== Ythdc1, YTH domain-containing protein 1, Drosophila melanogaster ==

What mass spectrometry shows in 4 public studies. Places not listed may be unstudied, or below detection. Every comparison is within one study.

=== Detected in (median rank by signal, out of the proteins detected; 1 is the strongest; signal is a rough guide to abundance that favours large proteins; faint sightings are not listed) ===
prepupa [#1900 of 6900 (1 study)]
S2R+ cells [#1600 of 4200 (1 study)]
larva [#1800 of 5000 (1 study)]

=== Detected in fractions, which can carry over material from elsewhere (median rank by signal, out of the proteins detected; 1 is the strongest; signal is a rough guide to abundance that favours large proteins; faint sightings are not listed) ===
L2-4 cells, final pellet [#530 of 3300 (1 study)]

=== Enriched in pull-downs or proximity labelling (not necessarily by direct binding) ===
oligo-dT polyA+ RNA pull-downs from Drosophila S2 cells | UV crosslinked vs non-crosslinked | 24x (n=3)
oligo-dT polyA+ RNA pull-downs from Drosophila S2 cells | formaldehyde crosslinked vs non-crosslinked | 8.2x (n=3)